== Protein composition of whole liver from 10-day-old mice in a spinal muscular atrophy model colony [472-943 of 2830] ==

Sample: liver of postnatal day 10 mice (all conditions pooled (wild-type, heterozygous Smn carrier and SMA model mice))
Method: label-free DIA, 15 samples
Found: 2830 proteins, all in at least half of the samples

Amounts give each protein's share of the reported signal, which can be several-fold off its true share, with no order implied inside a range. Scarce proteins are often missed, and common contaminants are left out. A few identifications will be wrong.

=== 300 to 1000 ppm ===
Acnat1 Acyl-coenzyme A amino acid N-acyltransferase 1
Acox2 Peroxisomal acyl-coenzyme A oxidase 2
Acy1 Aminoacylase-1
Acy3 N-acyl-aromatic-L-amino acid amidohydrolase (carboxylate-forming)
Aifm1 Apoptosis-inducing factor 1, mitochondrial
Akr1b7 Aldo-keto reductase family 1 member B7
Akr7a2 Aflatoxin B1 aldehyde reductase member 2
Aldh5a1 Succinate-semialdehyde dehydrogenase, mitochondrial
Anxa5 Annexin A5
Apoa2 Apolipoprotein A-II
Arf4 ADP-ribosylation factor 4
Ca2 Carbonic anhydrase 2
Cct4 T-complex protein 1 subunit delta
Cct7 T-complex protein 1 subunit eta
Ckb Creatine kinase B-type
Coasy Bifunctional coenzyme A synthase
Comt Catechol O-methyltransferase
Cox5b Cytochrome c oxidase subunit 5B, mitochondrial
Cpq Carboxypeptidase Q
Cs Citrate synthase, mitochondrial
Cstb Cystatin-B
Ctsc Dipeptidyl peptidase 1
Cyp3a13 Cytochrome P450 3A13
Cyp4a14 Cytochrome P450 4A14
Eif6 Eukaryotic translation initiation factor 6
Ephx1 Epoxide hydrolase 1
Erp29 Endoplasmic reticulum resident protein 29
Fkbp1a Peptidyl-prolyl cis-trans isomerase FKBP1A
Fmo1 Flavin-containing monooxygenase 1
Fmo5 Flavin-containing monooxygenase 5
Gc Vitamin D-binding protein
Gclc Glutamate--cysteine ligase catalytic subunit
Gcsh Glycine cleavage system H protein, mitochondrial
H6pd GDH/6PGL endoplasmic bifunctional protein
Hao2 2-Hydroxyacid oxidase 2
Hnrnpd Heterogeneous nuclear ribonucleoprotein D0
Hpx Hemopexin
Hsd17b2 Estradiol 17-beta-dehydrogenase 2
Lap3 Cytosol aminopeptidase
Lasp1 LIM and SH3 domain protein 1
Lgals1 Galectin-1
Lrp1 Prolow-density lipoprotein receptor-related protein 1
Lypla1 Acyl-protein thioesterase 1
Mydgf Myeloid-derived growth factor
Ngp Neutrophilic granule protein
Nherf1 Na(+)/H(+) exchange regulatory cofactor NHE-RF1
Pa2g4 Proliferation-associated protein 2G4
Park7 Parkinson disease protein 7 homolog
Phyh Phytanoyl-CoA dioxygenase, peroxisomal
Prodh2 Hydroxyproline dehydrogenase
Psma2 Proteasome subunit alpha type-2
Pter N-acetyltaurine hydrolase
Ptgr3 Prostaglandin reductase-3
Ptms Parathymosin
Pygb Glycogen phosphorylase, brain form
Rpl23a Large ribosomal subunit protein uL23
Rpl3 Large ribosomal subunit protein uL3
Rpn2 Dolichyl-diphosphooligosaccharide--protein glycosyltransferase subunit 2
Rps13 Small ribosomal subunit protein uS15
Rps15a Small ribosomal subunit protein uS8
Rps23 Small ribosomal subunit protein uS12
Rps28 Small ribosomal subunit protein eS28
Rps3a Small ribosomal subunit protein eS1
Rps8 Small ribosomal subunit protein eS8
Sar1b Small COPII coat GTPase SAR1B
Scarb1 Scavenger receptor class B member 1
Sec14l2 SEC14-like protein 2
Sec23a Protein transport protein Sec23A
Sec31a Protein transport protein Sec31A
Srsf1 Serine/arginine-rich splicing factor 1
Ssr1 Translocon-associated protein subunit alpha
Taldo1 Transaldolase
Urah 5-hydroxyisourate hydrolase
Vdac2 Non-selective voltage-gated ion channel VDAC2
Vwa8 von Willebrand factor A domain-containing protein 8

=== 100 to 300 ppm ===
Aadac Arylacetamide deacetylase
Aadat Kynurenine/alpha-aminoadipate aminotransferase, mitochondrial
Aars1 Alanine--tRNA ligase, cytoplasmic
Aass Alpha-aminoadipic semialdehyde synthase, mitochondrial
Abat 4-aminobutyrate aminotransferase, mitochondrial
Abcd2 ATP-binding cassette sub-family D member 2
Abce1 ATP-binding cassette sub-family E member 1
Acaa1a 3-ketoacyl-CoA thiolase A, peroxisomal
Acad10 Acyl-CoA dehydrogenase family member 10
Acad11 Acyl-CoA dehydrogenase family member 11
Acad9 Complex I assembly factor ACAD9, mitochondrial
Acadsb Short/branched chain specific acyl-CoA dehydrogenase, mitochondrial
Acly ATP-citrate synthase
Acot13 Acyl-coenzyme A thioesterase 13
Acot2 Acyl-coenzyme A thioesterase 2, mitochondrial
Acox1 Peroxisomal acyl-coenzyme A oxidase 1
Actn1 Alpha-actinin-1
Actr2 Actin-related protein 2
Actr3 Actin-related protein 3
Adhfe1 Hydroxyacid-oxoacid transhydrogenase, mitochondrial
Adi1 Acireductone dioxygenase
Adrm1 Proteasomal ubiquitin receptor ADRM1
Afg3l2 Mitochondrial inner membrane m-AAA protease component AFG3L2
Agpat3 1-acyl-sn-glycerol-3-phosphate acyltransferase gamma
Ak3 GTP:AMP phosphotransferase AK3, mitochondrial
Ak4 Adenylate kinase 4, mitochondrial
Akr1b1 Aldo-keto reductase family 1 member B1
Akr1e2 1,5-anhydro-D-fructose reductase
Aldh3a2 Aldehyde dehydrogenase family 3 member A2
Ambp Protein AMBP
Anp32b Acidic leucine-rich nuclear phosphoprotein 32 family member B
Anxa2 Annexin A2
Anxa4 Annexin A4
Anxa7 Annexin A7
Ap1b1 AP-1 complex subunit beta-1
Ap2a2 AP-2 complex subunit alpha-2
Apeh Acylamino-acid-releasing enzyme
Apob Apolipoprotein B-100
Apoh Beta-2-glycoprotein 1
Aprt Adenine phosphoribosyltransferase
Arf3/Arf1 ADP-ribosylation factor 3
Arf5 ADP-ribosylation factor 5
Arfgap2 ADP-ribosylation factor GTPase-activating protein 2
Arpc1b Actin-related protein 2/3 complex subunit 1B
Arpc2 Actin-related protein 2/3 complex subunit 2
Arpc4 Actin-related protein 2/3 complex subunit 4
Arpc5l Actin-related protein 2/3 complex subunit 5-like protein
Arsb Arylsulfatase B
Aspdh Aspartate dehydrogenase domain-containing protein
Atic Bifunctional purine biosynthesis protein ATIC
Atp2a2 Sarcoplasmic/endoplasmic reticulum calcium ATPase 2
Atp5f1e ATP synthase F(1) complex subunit epsilon, mitochondrial
Atp5if1 ATPase inhibitor, mitochondrial
Atp5mg ATP synthase F(0) complex subunit g, mitochondrial
Atp6v0d1 V-type proton ATPase subunit d 1
Atp6v1a V-type proton ATPase catalytic subunit A
Atp6v1b2 V-type proton ATPase subunit B, brain isoform
Auh Methylglutaconyl-CoA hydratase, mitochondrial
B2m Beta-2-microglobulin
Bbox1 Gamma-butyrobetaine dioxygenase
Btf3l4 Transcription factor BTF3 homolog 4
Calu Calumenin
Canx Calnexin
Cap1 Adenylyl cyclase-associated protein 1
Caprin1 Caprin-1
Capzb F-actin-capping protein subunit beta
Cars1 Cysteine--tRNA ligase, cytoplasmic
Cbr4 3-oxoacyl-[acyl-carrier-protein] reductase
Cbx3 Chromobox protein homolog 3
Ccs Copper chaperone for superoxide dismutase
Cct2 T-complex protein 1 subunit beta
Cct5 T-complex protein 1 subunit epsilon
Cct6a T-complex protein 1 subunit zeta
Cdc42 Cell division control protein 42 homolog
Cfl2 Cofilin-2
Chchd3 MICOS complex subunit Mic19
Clpx ATP-dependent clpX-like chaperone, mitochondrial
Cluh Clustered mitochondria protein homolog
Cmbl Carboxymethylenebutenolidase homolog
Cnpy2 Protein canopy homolog 2
Colgalt1 Procollagen galactosyltransferase 1
Copb2 Coatomer subunit beta'
Copg1 Coatomer subunit gamma-1
Coq8a Atypical kinase COQ8A, mitochondrial
Coq9 Ubiquinone biosynthesis protein COQ9, mitochondrial
Coro1a Coronin-1A
Coro1b Coronin-1B
Coro1c Coronin-1C
Cox6a1 Cytochrome c oxidase subunit 6A1, mitochondrial
Cp Ceruloplasmin
Ctsh Pro-cathepsin H
Cyb5r3 NADH-cytochrome b5 reductase 3
Cyp2b9 Cytochrome P450 2B9
Cyp2c37 Cytochrome P450 2C37
Cyp2j5 Cytochrome P450 2J5
Cyp3a11 Cytochrome P450 3A11
Cyp3a16 Cytochrome P450 3A16
Dars1 Aspartate--tRNA ligase, cytoplasmic
Dbi Acyl-CoA-binding protein
Dbnl Drebrin-like protein
Dcxr L-xylulose reductase
Ddah1 N(G),N(G)-dimethylarginine dimethylaminohydrolase 1
Ddb1 DNA damage-binding protein 1
Ddi2 Protein DDI1 homolog 2
Ddx3x ATP-dependent RNA helicase DDX3X
Dhfr Dihydrofolate reductase
Dhtkd1 2-oxoadipate dehydrogenase complex component E1
Dhx9 ATP-dependent RNA helicase A
Dlat Dihydrolipoyllysine-residue acetyltransferase component of pyruvate dehydrogenase complex, mitochondrial
Dnm2 Dynamin-2
Dnpep Aspartyl aminopeptidase
Dpysl2 Dihydropyrimidinase-related protein 2
Dstn Destrin
Eci2 Enoyl-CoA delta isomerase 2
Eif2a Eukaryotic translation initiation factor 2A
Eif2s1 Eukaryotic translation initiation factor 2 subunit 1
Eif2s3x Eukaryotic translation initiation factor 2 subunit 3, X-linked
Eif3a Eukaryotic translation initiation factor 3 subunit A
Eif3i Eukaryotic translation initiation factor 3 subunit I
Eif4a3 Eukaryotic initiation factor 4A-III
Eif4b Eukaryotic translation initiation factor 4B
Elavl1 ELAV-like protein 1
Eppk1 Epiplakin
Eprs1 Bifunctional glutamate/proline--tRNA ligase
Erap1 Endoplasmic reticulum aminopeptidase 1
Etf1 Eukaryotic peptide chain release factor subunit 1
Fabp2 Fatty acid-binding protein, intestinal
Fabp4 Fatty acid-binding protein, adipocyte
Fads1 Acyl-CoA (8-3)-desaturase
Farsb Phenylalanine--tRNA ligase beta subunit
Fbl rRNA 2'-O-methyltransferase fibrillarin
Fech Ferrochelatase, mitochondrial
Fgb Fibrinogen beta chain
Fgg Fibrinogen gamma chain
Fkbp11 Peptidyl-prolyl cis-trans isomerase FKBP11
Fkbp4 Peptidyl-prolyl cis-trans isomerase FKBP4
Fkbp5 Peptidyl-prolyl cis-trans isomerase FKBP5
Flna Filamin-A
Flnb Filamin-B
Fubp1 Far upstream element-binding protein 1
Fxr1 RNA-binding protein FXR1
G3bp1 Ras GTPase-activating protein-binding protein 1
Gars1 Glycine--tRNA ligase
Gcat 2-amino-3-ketobutyrate coenzyme A ligase, mitochondrial
Gchfr GTP cyclohydrolase 1 feedback regulatory protein
Gckr Glucokinase regulatory protein
Gcn1 Stalled ribosome sensor GCN1
Glod4 Glyoxalase domain-containing protein 4
Glul Glutamine synthetase
Glyctk Glycerate kinase
Gna13 Guanine nucleotide-binding protein subunit alpha-13
Gnb1 Guanine nucleotide-binding protein G(I)/G(S)/G(T) subunit beta-1
Gnb2 Guanine nucleotide-binding protein G(I)/G(S)/G(T) subunit beta-2
Grpel1 GrpE protein homolog 1, mitochondrial
Gsr Glutathione reductase, mitochondrial
Gss Glutathione synthetase
Gsta4 Glutathione S-transferase A4
Gstk1 Glutathione S-transferase kappa 1
Gstm6 Glutathione S-transferase Mu 6
Gstm7 Glutathione S-transferase Mu 7
Gys2 Glycogen [starch] synthase, liver
H1-5 Histone H1.5
Hars1 Histidine--tRNA ligase, cytoplasmic
Hibadh 3-hydroxyisobutyrate dehydrogenase, mitochondrial
Hibch 3-hydroxyisobutyryl-CoA hydrolase, mitochondrial
Hmgcs1 Hydroxymethylglutaryl-CoA synthase, cytoplasmic
Hnrnpa0 Heterogeneous nuclear ribonucleoprotein A0
Hnrnpa1 Heterogeneous nuclear ribonucleoprotein A1
Hnrnpc Heterogeneous nuclear ribonucleoproteins C1/C2
Hnrnpf Heterogeneous nuclear ribonucleoprotein F
Hnrnph1 Heterogeneous nuclear ribonucleoprotein H
Hnrnpl Heterogeneous nuclear ribonucleoprotein L
Hnrnpm Heterogeneous nuclear ribonucleoprotein M
Hp Haptoglobin
Hprt1 Hypoxanthine-guanine phosphoribosyltransferase
Hsd17b11 Estradiol 17-beta-dehydrogenase 11
Hsd17b6 17-beta-hydroxysteroid dehydrogenase type 6
Hsd3b3 3 beta-hydroxysteroid dehydrogenase/Delta 5-->4-isomerase type 3
Hsd3b7 3 beta-hydroxysteroid dehydrogenase type 7
Hsdl2 Hydroxysteroid dehydrogenase-like protein 2
Hspa1b/Hspa1a Heat shock 70 kDa protein 1B
Hspa4 Heat shock 70 kDa protein 4
Hykk Hydroxylysine kinase
Hyou1 Hypoxia up-regulated protein 1
Idh3a Isocitrate dehydrogenase [NAD] subunit alpha, mitochondrial
Ifitm3 Interferon-induced transmembrane protein 3
Ighg1 Ig gamma-1 chain C region secreted form
Immt MICOS complex subunit Mic60
Impa1 Inositol monophosphatase 1
Iqgap2 Ras GTPase-activating-like protein IQGAP2
Isoc2a Isochorismatase domain-containing protein 2A
Itih2 Inter-alpha-trypsin inhibitor heavy chain H2
Keg1 Glycine N-acyltransferase-like protein Keg1
Khk Ketohexokinase
Krt20 Keratin, type I cytoskeletal 20
Kyat1 Kynurenine--oxoglutarate transaminase 1
Kynu Kynureninase
Lamp1 Lysosome-associated membrane glycoprotein 1
Lamp2 Lysosome-associated membrane glycoprotein 2
Lars1 Leucine--tRNA ligase, cytoplasmic
Lmna Prelamin-A/C
Lonp1 Lon protease homolog, mitochondrial
Lrpprc Leucine-rich PPR motif-containing protein, mitochondrial
Lsm3 U6 snRNA-associated Sm-like protein LSm3
Lta4h Leukotriene A-4 hydrolase
Ltf Lactotransferrin
Lyn Tyrosine-protein kinase Lyn
Macroh2a1 Core histone macro-H2A.1
Man2b1 Lysosomal alpha-mannosidase
Mat2a S-adenosylmethionine synthase isoform type-2
Mcee Methylmalonyl-CoA epimerase, mitochondrial
Metap2 Methionine aminopeptidase 2
Mmut Methylmalonyl-CoA mutase, mitochondrial
Mov10 Putative helicase MOV-10
Mrpl12 Large ribosomal subunit protein bL12m
Mrpl21 Large ribosomal subunit protein bL21m
Mrps27 Small ribosomal subunit protein mS27
Mtap S-methyl-5'-thioadenosine phosphorylase
Mtarc1 Mitochondrial amidoxime-reducing component 1
Mtch2 Mitochondrial carrier homolog 2
Myg1 MYG1 exonuclease
Nadk2 NAD kinase 2, mitochondrial
Naga Alpha-N-acetylgalactosaminidase
Nampt Nicotinamide phosphoribosyltransferase
Nans N-acetylneuraminate-9-phosphate synthase
Naprt Nicotinate phosphoribosyltransferase
Naxd ATP-dependent (S)-NAD(P)H-hydrate dehydratase
Naxe NAD(P)H-hydrate epimerase
Ndufa10 NADH dehydrogenase [ubiquinone] 1 alpha subcomplex subunit 10, mitochondrial
Ndufa2 NADH dehydrogenase [ubiquinone] 1 alpha subcomplex subunit 2
Ndufa5 NADH dehydrogenase [ubiquinone] 1 alpha subcomplex subunit 5
Ndufb4 NADH dehydrogenase [ubiquinone] 1 beta subcomplex subunit 4
Ndufb8 NADH dehydrogenase [ubiquinone] 1 beta subcomplex subunit 8, mitochondrial
Ndufb9 NADH dehydrogenase [ubiquinone] 1 beta subcomplex subunit 9
Ndufs2 NADH dehydrogenase [ubiquinone] iron-sulfur protein 2, mitochondrial
Ndufv1 NADH dehydrogenase [ubiquinone] flavoprotein 1, mitochondrial
Ndufv2 NADH dehydrogenase [ubiquinone] flavoprotein 2, mitochondrial
Nit1 Deaminated glutathione amidase
Nono Non-POU domain-containing octamer-binding protein
Npm1 Nucleophosmin
Nsfl1c NSFL1 cofactor p47
Nsun2 RNA cytosine C(5)-methyltransferase NSUN2
Nudt19 Acyl-coenzyme A diphosphatase NUDT19
Nudt5 ADP-sugar pyrophosphatase
Nutf2 Nuclear transport factor 2
Ola1 Obg-like ATPase 1
Otub1 Ubiquitin thioesterase OTUB1
Pabpn1 Polyadenylate-binding protein 2
Pafah1b2 Platelet-activating factor acetylhydrolase IB subunit alpha2
Paics Bifunctional phosphoribosylaminoimidazole carboxylase/phosphoribosylaminoimidazole succinocarboxamide synthetase
Papss2 Bifunctional 3'-phosphoadenosine 5'-phosphosulfate synthase 2
Paqr9 Membrane progesterone receptor epsilon
Pcca Propionyl-CoA carboxylase alpha chain, mitochondrial
Pccb Propionyl-CoA carboxylase beta chain, mitochondrial
Pcna Proliferating cell nuclear antigen
Pcyt2 Ethanolamine-phosphate cytidylyltransferase
Pdha1 Pyruvate dehydrogenase E1 component subunit alpha, somatic form, mitochondrial
Pdhb Pyruvate dehydrogenase E1 component subunit beta, mitochondrial
Pdxk Pyridoxal kinase
Pdzk1 Na(+)/H(+) exchange regulatory cofactor NHE-RF3
Pgd 6-phosphogluconate dehydrogenase, decarboxylating
Pgm3 Phosphoacetylglucosamine mutase
Pgp Glycerol-3-phosphate phosphatase
Pgrmc1 Membrane-associated progesterone receptor component 1
Phgdh D-3-phosphoglycerate dehydrogenase
Phyhd1 Phytanoyl-CoA dioxygenase domain-containing protein 1
Pmm2 Phosphomannomutase 2
Pmpcb Mitochondrial-processing peptidase subunit beta
Pnpo Pyridoxine-5'-phosphate oxidase
Pon1 Serum paraoxonase/arylesterase 1
Ppm1a Protein phosphatase 1A
Ppp2r1a Serine/threonine-protein phosphatase 2A 65 kDa regulatory subunit A alpha isoform
Preb Guanine nucleotide-exchange factor SEC12
Prep Prolyl endopeptidase
Psat1 Phosphoserine aminotransferase
Psma1 Proteasome subunit alpha type-1
Psma3 Proteasome subunit alpha type-3
Psma4 Proteasome subunit alpha type-4
Psma5 Proteasome subunit alpha type-5
Psma7 Proteasome subunit alpha type-7
Psmb10 Proteasome subunit beta type-10
Psmb2 Proteasome subunit beta type-2
Psmb4 Proteasome subunit beta type-4
Psmb8 Proteasome subunit beta type-8
Psmb9 Proteasome subunit beta type-9
Psmc1 26S proteasome regulatory subunit 4
Psmc4 26S proteasome regulatory subunit 6B
Psmc5 26S proteasome regulatory subunit 8
Psmc6 26S proteasome regulatory subunit 10B
Psmd11 26S proteasome non-ATPase regulatory subunit 11
Psmd13 26S proteasome non-ATPase regulatory subunit 13
Psmd14 26S proteasome non-ATPase regulatory subunit 14
Psmd4 26S proteasome non-ATPase regulatory subunit 4
Psmd6 26S proteasome non-ATPase regulatory subunit 6
Psmd8 26S proteasome non-ATPase regulatory subunit 8
Psmd9 26S proteasome non-ATPase regulatory subunit 9
Puf60 Poly(U)-binding-splicing factor PUF60
Q8WUR0 Protein C19orf12 homolog
Rab14 Ras-related protein Rab-14
Rab18 Ras-related protein Rab-18
Rab5c Ras-related protein Rab-5C
Rab7a Ras-related protein Rab-7a
Rac2 Ras-related C3 botulinum toxin substrate 2
Rad23b UV excision repair protein RAD23 homolog B
Ranbp1 Ran-specific GTPase-activating protein
Rars1 Arginine--tRNA ligase, cytoplasmic
Rbm3 RNA-binding protein 3
Rbp2 Retinol-binding protein 2
Rbp4 Retinol-binding protein 4
Rdh11 Retinol dehydrogenase 11
Rdx Radixin
Rpl17 Large ribosomal subunit protein uL22
Rpl21 Large ribosomal subunit protein eL21
Rpl24 Large ribosomal subunit protein eL24
Rpl26 Large ribosomal subunit protein uL24
Rpl27 Large ribosomal subunit protein eL27
Rpl29 Large ribosomal subunit protein eL29
Rpl36a Large ribosomal subunit protein eL42
Rpl37 Large ribosomal subunit protein eL37
Rpl38 Large ribosomal subunit protein eL38
Rpl4 Large ribosomal subunit protein uL4
Rps11 Small ribosomal subunit protein uS17
Rps27a Ubiquitin-ribosomal protein eS31 fusion protein
Rps5 Small ribosomal subunit protein uS7
Rtcb RNA-splicing ligase RtcB homolog
Ruvbl1 RuvB-like 1
Ruvbl2 RuvB-like 2
S100a11 Protein S100-A11
S100a9 Protein S100-A9
Sarnp SAP domain-containing ribonucleoprotein
Sars1 Serine--tRNA ligase, cytoplasmic
Sds L-serine dehydratase/L-threonine deaminase
Sec13 Protein SEC13 homolog
Sec22b Vesicle-trafficking protein SEC22b
Sec61b Protein transport protein Sec61 subunit beta
Serbp1 SERPINE1 mRNA-binding protein 1
Serpina1a Alpha-1-antitrypsin 1-1
Serpina1b Alpha-1-antitrypsin 1-2
Serpinh1 Serpin H1
Sfxn1 Sideroflexin-1
Sh3bgrl Adapter Sh3bgrl
Sh3bgrl3 SH3 domain-binding glutamic acid-rich-like protein 3
Skp1 S-phase kinase-associated protein 1
Slc12a7 Solute carrier family 12 member 7
Slc25a20 Mitochondrial carnitine/acylcarnitine carrier protein
Slc25a22 Mitochondrial glutamate carrier 1
Slc27a5 Long-chain fatty acid transport protein 5
Slc4a1 Band 3 anion transport protein
Snrpb/Snrpn Small nuclear ribonucleoprotein-associated protein B
Snrpd3 Small nuclear ribonucleoprotein Sm D3
Snx12 Sorting nexin-12
Snx2 Sorting nexin-2
Snx3 Sorting nexin-3
Spcs2 Signal peptidase complex subunit 2
Sptan1 Spectrin alpha chain, non-erythrocytic 1
Sptbn1 Spectrin beta chain, non-erythrocytic 1
Sqor Sulfide:quinone oxidoreductase, mitochondrial
Srsf7 Serine/arginine-rich splicing factor 7
St13 Hsc70-interacting protein
Stfa1 Stefin-1
Stip1 Stress-induced-phosphoprotein 1
Stmn1 Stathmin
Strap Serine-threonine kinase receptor-associated protein
Sult1c2 Sulfotransferase 1C2
Syncrip Heterogeneous nuclear ribonucleoprotein Q
Tagln2 Transgelin-2
Tardbp TAR DNA-binding protein 43
Tbca Tubulin-specific chaperone A
Tcp1 T-complex protein 1 subunit alpha
Tecr Very-long-chain enoyl-CoA reductase
Thnsl2 Threonine synthase-like 2
Timm13 Mitochondrial import inner membrane translocase subunit Tim13
Timm9 Mitochondrial import inner membrane translocase subunit Tim9
Tmpo Lamina-associated polypeptide 2, isoforms beta/delta/epsilon/gamma
Top2b DNA topoisomerase 2-beta
Tpm1 Tropomyosin alpha-1 chain
Trim28 Transcription intermediary factor 1-beta
Trmt112 Multifunctional methyltransferase subunit TRM112-like protein
Tsfm Elongation factor Ts, mitochondrial
Tuba4a Tubulin alpha-4A chain
Uap1l1 UDP-N-acetylhexosamine pyrophosphorylase-like protein 1
Uggt1 UDP-glucose:glycoprotein glucosyltransferase 1
Ugt2a3 UDP-glucuronosyltransferase 2A3
Upb1 Beta-ureidopropionase
Uqcrq Cytochrome b-c1 complex subunit 8
Uros Uroporphyrinogen-III synthase
Uso1 General vesicular transport factor p115
Usp5 Ubiquitin carboxyl-terminal hydrolase 5
Vars1 Valine--tRNA ligase
Vasp Vasodilator-stimulated phosphoprotein
Vat1 Synaptic vesicle membrane protein VAT-1 homolog
Vcl Vinculin
Vps35 Vacuolar protein sorting-associated protein 35
Vwa5a von Willebrand factor A domain-containing protein 5A
Ywhae 14-3-3 protein epsilon
Ywhah 14-3-3 protein eta
Ywhaq 14-3-3 protein theta